**Prohibitin (phb1) in Xenopus tropicalis [Q6P850]**

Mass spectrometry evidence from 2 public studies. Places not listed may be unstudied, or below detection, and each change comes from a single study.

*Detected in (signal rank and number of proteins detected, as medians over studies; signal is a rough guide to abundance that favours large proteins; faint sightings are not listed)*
• toe tip with claw | rank 140 of 2100 (1 study)
• toe tip | rank 320 of 2300 (1 study)
• back skin | rank 400 of 2100 (1 study)

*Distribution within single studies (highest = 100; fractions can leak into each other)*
• toe tip with claw 100, toe tip 36, back skin 29

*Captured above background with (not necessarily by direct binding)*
• anti-HA immunoprecipitates from stage 8 Xenopus tropicalis embryos | HA-E2f1 pull-down vs control pull-down | 4.8x (n=2)

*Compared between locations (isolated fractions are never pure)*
• Xenopus tropicalis | clawed inner toe tips vs back skin | 3.3x higher (n=3)